## Yersinia pestis (P)ppGpp synthetase I (GTP pyrophosphokinase) (relA) [A0A3G5LAR3]

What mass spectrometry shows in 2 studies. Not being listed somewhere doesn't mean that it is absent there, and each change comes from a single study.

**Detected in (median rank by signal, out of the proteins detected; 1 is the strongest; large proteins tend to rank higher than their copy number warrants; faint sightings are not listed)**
cultured cells [#420 of 1600 (1 study)]

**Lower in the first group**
Yersinia pestis KIM10+ grown in LB broth at 21 °C to mid-exponential phase | hdfR deletion vs wild type, grown at 21 °C | 1.8x (n=5)
Yersinia pestis KIM10+ grown in LB broth at 37 °C to mid-exponential phase | hdfR deletion vs wild type, grown at 37 °C | 2.1x (n=5)